Homo sapiens PDZK1IP1 PDZK1-interacting protein 1

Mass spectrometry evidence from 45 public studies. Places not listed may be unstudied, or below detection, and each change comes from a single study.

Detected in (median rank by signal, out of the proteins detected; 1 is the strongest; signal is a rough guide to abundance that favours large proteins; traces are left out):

- skin organoid epidermis: #780 of 7100 (1 study)
- kidney tubules: #780 of 5000 (1 study)
- kidney: #580 of 2700 (6 studies, 420 to 2100)
- kidney cortex: #990 of 4600 (2 studies, 420 to 1600)
- blood: #1100 of 3400 (1 study)
- gingival crevicular fluid (Homo sapiens with microbial community): #980 of 2500 (1 study)
- pancreatic ductal adenocarcinoma xenograft (Homo sapiens with Mus musculus): #1300 of 2800 (1 study)
- kidney tubulointerstitium: #2300 of 6800 (1 study)
- proximal tubular epithelial cells: #2200 of 6400 (1 study)
- rectal cancer: #1900 of 4000 (1 study)
- renal proximal tubular epithelial cells (Homo sapiens with BK polyomavirus): #2500 of 6400 (1 study)
- renal proximal tubular epithelial cells: #2600 of 6400 (1 study)
- head and neck squamous cell carcinoma tumor: #3100 of 9200 (1 study)
- NUGC-4 cells: #1600 of 2300 (1 study)
- stratum corneum: #2100 of 3500 (1 study)
- A431 cells: #4100 of 7900 (1 study)
- SW1463 cells: #4600 of 8600 (1 study)
- HUVEC-CS cells: #3900 of 5900 (1 study)
- RCC4 cells: #4100 of 6300 (1 study)
- colorectal tumor: #5600 of 10000 (1 study)
- kidney tubular epithelial cells: #5900 of 9200 (1 study)

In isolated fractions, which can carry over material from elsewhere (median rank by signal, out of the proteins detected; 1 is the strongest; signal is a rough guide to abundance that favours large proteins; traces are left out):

- urine, extracellular vesicles: #320 of 1700 (5 studies, 190 to 490)

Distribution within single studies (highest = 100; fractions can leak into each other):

- kidney cancer cell lines 100, pleura cancer cell lines 16
- HCC70 cells 100, HCC1937 cells 50, BT-549 cells 44, HCC1187 cells 35, down to LCC2 cells 16
- HCC1937 cells 100, MDA-MB-468 cells 91, HCC2157 cells 49, HCC1599 cells 47, down to SUM185PE cells 35

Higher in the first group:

- ITM2B knockdown vs control, in migrasomes purified from human 786-O renal carcinoma cells: 1.8-fold (n=3)
- gefitinib (48 h) vs untreated, both with control siRNA, in human A431 epidermoid carcinoma cells: 1.9-fold (n=3)
- gefitinib (48 h) vs untreated, both with BCL6 siRNA, in human A431 epidermoid carcinoma cells: 2-fold (n=3)
- term vs second trimester gestation, in extracellular vesicles isolated from human amniotic fluid: 7-fold (n=6)
- gefitinib-resistant HCC827/GR vs parental HCC827, in human HCC827 lung adenocarcinoma cells: 7-fold (n=3)
- lesional vs non-lesional skin of psoriasis patients, in laser-microdissected inner epidermis (excluding stratum corneum) of human skin biopsies: 2.4-fold (n=8)
- lesional psoriasis skin vs healthy control skin, in laser-microdissected inner epidermis (excluding stratum corneum) of human skin biopsies: 2.7-fold (n=8)
- sotorasib (5 days) vs DMSO, in human pancreatic ductal adenocarcinoma cells: 1.7-fold (n=3)
- 2 days after wounding vs 1 day after wounding, in full-thickness skin biopsies from leg wounds of healthy older adults: 1.3-fold (n=14)

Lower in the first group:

- alpha variant SARS-CoV-2 (3 days) vs not infected, in human Calu-3 lung adenocarcinoma cells: 1.4-fold (n=3)
- alpha variant SARS-CoV-2 (7 days) vs not infected, in human Calu-3 lung adenocarcinoma cells: 1.3-fold (n=3)
- chromophobe renal cell carcinoma tumour vs adjacent healthy kidney tissue, in adjacent non-tumour kidney tissue from patients with chromophobe renal cell carcinoma: quantified only in healthy kidney (n=10)
- hepatocellular carcinoma vs intrahepatic cholangiocarcinoma on normal liver, in fresh-frozen tumour tissue from patients with liver or bile duct cancers: 29-fold (n=6)
- squamous cell carcinoma vs adenocarcinoma, in early-stage non-small cell lung cancer tumours: 1.6-fold (n=32)
- large cell carcinoma vs adenocarcinoma, in early-stage non-small cell lung cancer tumours: 1.5-fold (n=22)
- large cell neuroendocrine carcinoma vs adenocarcinoma, in early-stage non-small cell lung cancer tumours: 1.8-fold (n=10)
- IFN-γ (24 h) vs no IFN-γ, both with negative control siRNA, in human NCI-H1944 lung adenocarcinoma cells: 1.4-fold (n=3)
- IFN-γ (48 h) vs no IFN-γ, both with negative control siRNA, in human NCI-H1944 lung adenocarcinoma cells: 2.8-fold (n=3)
- IFN-γ (24 h) vs no IFN-γ, both with PTP4A1 siRNA, in human NCI-H1944 lung adenocarcinoma cells: 1.5-fold (n=3)
- IFN-γ (48 h) vs no IFN-γ, both with PTP4A1 siRNA, in human NCI-H1944 lung adenocarcinoma cells: 1.4-fold (n=3)